SM 44:3

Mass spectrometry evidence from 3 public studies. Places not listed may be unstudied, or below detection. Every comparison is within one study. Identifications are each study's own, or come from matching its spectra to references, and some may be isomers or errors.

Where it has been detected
  blood plasma (Homo sapiens) [2 studies]
  umbilical cord blood plasma (Homo sapiens) [1 study]
  cord blood plasma (Homo sapiens) [1 study]
  lung airways (Mus musculus) [1 study]

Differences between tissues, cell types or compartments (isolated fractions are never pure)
  Homo sapiens | cord blood vs first trimester maternal plasma | 2.7-fold higher (n=44)